Saccharomyces cerevisiae SSZ1 (Ribosome-associated complex subunit SSZ1) [P38788]

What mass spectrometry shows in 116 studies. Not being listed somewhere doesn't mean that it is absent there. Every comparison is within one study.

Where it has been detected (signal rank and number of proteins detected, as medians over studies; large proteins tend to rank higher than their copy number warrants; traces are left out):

cultured cells | no. 150 of 2700 (98 studies, middle half 100 to 200)
colonies | no. 180 of 2500 (1 study)
meiotic cells | no. 210 of 2600 (1 study)
yeast bread (Triticum aestivum with Saccharomyces cerevisiae) | no. 720 of 1400 (1 study)

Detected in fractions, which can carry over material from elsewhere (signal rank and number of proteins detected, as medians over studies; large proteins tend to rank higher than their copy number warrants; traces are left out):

cultured cells, monosome fraction F1 | no. 15 of 1000 (1 study)
cultured cells, polysome fraction F2 (disomes) | no. 15 of 920 (1 study)
cultured cells, crude membranes | no. 30 of 3500 (1 study)
cultured cells, polysome fraction F3 | no. 17 of 840 (1 study)
cultured cells, polysome fraction F4 | no. 38 of 810 (1 study)
cultured cells, insoluble fraction | no. 78 of 3000 (2 studies, 55 to 100)
cultured cells, 78,000 g pellet | no. 98 of 2800 (1 study)
cultured cells, soluble fraction | no. 100 of 2700 (3 studies, 68 to 200)
cultured cells, 24,000 g pellet | no. 120 of 3400 (1 study)
cultured cells, size-exclusion fraction 6 (high molecular weight) | no. 62 of 580 (1 study)
cultured cells, size-exclusion fraction 5 (high molecular weight) | no. 65 of 610 (1 study)
cultured cells, 12,000 g pellet | no. 170 of 3600 (1 study)
cultured cells, cytosol | no. 180 of 2600 (1 study)
cultured cells, 1,000 g pellet | no. 270 of 3900 (1 study)
cultured cells, 6,000 g pellet | no. 330 of 4000 (1 study)
cultured cells, 3,000 g pellet | no. 350 of 3900 (1 study)
cultured cells, chromatin | no. 380 of 4300 (2 studies, 220 to 530)
cultured cells, ribosomes | no. 290 of 1900 (1 study)
cultured cells, vacuoles | no. 380 of 2000 (2 studies, 300 to 460)
cultured cells, mitochondria | no. 530 of 3500 (2 studies, 340 to 720)
cultured cells, nucleus | no. 560 of 3400 (2 studies, 170 to 950)

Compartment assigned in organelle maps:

cytosol | yeast cells

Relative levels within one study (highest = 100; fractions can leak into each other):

fractions of cultured cells: crude membranes 100, whole 39, ER membranes, Rtn1 immunoisolation 25, carbonate-washed membranes 8
fractions of cultured cells: 78,000 g pellet 100, 24,000 g pellet 39, cytosol 25, 12,000 g pellet 21, down to 6,000 g pellet 12

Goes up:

Zeocin vs untreated, in wild-type cells [chromatin fraction of alpha-factor G1-arrested Saccharomyces cerevisiae cells]: 1.4x (n=3)
37 °C for 60 min vs 25 °C, wild type [Saccharomyces cerevisiae cells]: 2.7x (n=3)
0.45 mM H2O2 (15 min) vs untreated, monosome fraction [sucrose gradient fractions of formaldehyde-crosslinked cytoplasmic extracts from Saccharomyces cerevisiae BY4741 cells]: 2.9x (n=4)
10 mM 3-AT (15 min) vs untreated, monosome fraction [sucrose gradient fractions of formaldehyde-crosslinked cytoplasmic extracts from Saccharomyces cerevisiae BY4741 cells]: 3.3x (n=4)
37 °C vs 23 °C in wild type [mitochondria isolated from Saccharomyces cerevisiae YPH499 cells]: 1.6x (n=4)

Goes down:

42 °C for 30 min then recovery at 25 °C vs 25 °C [soluble fraction of Saccharomyces cerevisiae cultures]: 1.7x (n=3)
46 °C for 10 min vs 25 °C [soluble fraction of Saccharomyces cerevisiae cultures]: 2.4x (n=3)
46 °C for 30 min vs 25 °C [soluble fraction of Saccharomyces cerevisiae cultures]: 3.6x (n=3)
42 °C for 60 min vs 25 °C, Hsf1-depleted Msn2/4-deleted cells [Saccharomyces cerevisiae cells]: 2x (n=3)
Hsf1 depletion with Msn2/Msn4 deletion vs wild type, at 42 °C for 60 min [Saccharomyces cerevisiae cells]: 2x (n=3)
ethanol vs glucose as carbon source, wild type [Saccharomyces cerevisiae cells]: 1.9x (n=4)

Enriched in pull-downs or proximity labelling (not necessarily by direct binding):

HA-PUB1 mutant N pull-down vs background control pull-down [anti-HA pull-downs from Saccharomyces cerevisiae cell lysates]: 2.1x (n=5)
Taf2-Flag pull-down vs untagged strain [anti-FLAG pull-downs from Saccharomyces cerevisiae cells]: quantified only in Taf2 wild type (n=3)
Taf2ΔC1261-Flag pull-down vs untagged strain [anti-FLAG pull-downs from Saccharomyces cerevisiae cells]: quantified only in Taf2 truncated (n=3)
V5-Pdr3 pull-down vs untagged control, both under import stress [anti-V5 pull-downs of V5-Pdr3 from W303 yeast cells vs anti-V5 pull-downs from W303 yeast cells (no V5 tag control)]: 2.1x (n=2)

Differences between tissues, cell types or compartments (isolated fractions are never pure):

pellet vs supernatant fraction, unstressed [high-speed sedimentation fractions of cross-linked lysate of Saccharomyces cerevisiae cells expressing Myc-tagged Tpk3]: 2.1x lower (n=3)
Elo3-isolated ER membranes vs whole cell lysate [Saccharomyces cerevisiae cells expressing Elo3 bait grown in SCD complete medium]: 3.4x lower (n=3)
Rtn1-isolated ER membranes vs whole cell lysate [Saccharomyces cerevisiae cells expressing Rtn1 bait grown in SCD complete medium]: 3.9x lower (n=3)

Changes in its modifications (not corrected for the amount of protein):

S267 phosphorylation (P38788): rapamycin for 1 h vs untreated, in npr1 deletion cells [Saccharomyces cerevisiae cells grown in synthetic dextrose complete medium]: 1.8x lower (n=3)
S267 phosphorylation (P38788): 8 days of starvation vs exponential growth, both untreated [Saccharomyces cerevisiae cells grown in SD medium]: quantified only in day 8 untreated (n=3)
S267 phosphorylation (P38788): starvation vs exponential growth [Saccharomyces cerevisiae BY4741 cells]: 860x higher (n=2)
S477 phosphorylation (P38788): nitrogen starvation vs exponential growth, wild type [Saccharomyces cerevisiae wild-type cells grown in synthetic dextrose complete medium]: 1.8x lower (n=6)
S477 phosphorylation (P38788): starvation vs exponential growth [Saccharomyces cerevisiae BY4741 cells]: 3.2x lower (n=2)
S480 phosphorylation (P38788): 8 days of starvation vs exponential growth, both untreated [Saccharomyces cerevisiae cells grown in SD medium]: 3x lower (n=3)
S480 phosphorylation (P38788): nitrogen starvation vs exponential growth, wild type [Saccharomyces cerevisiae wild-type cells grown in synthetic dextrose complete medium]: 2x higher (n=6)
S480 phosphorylation (P38788): starvation vs exponential growth [Saccharomyces cerevisiae BY4741 cells]: 1.8x lower (n=2)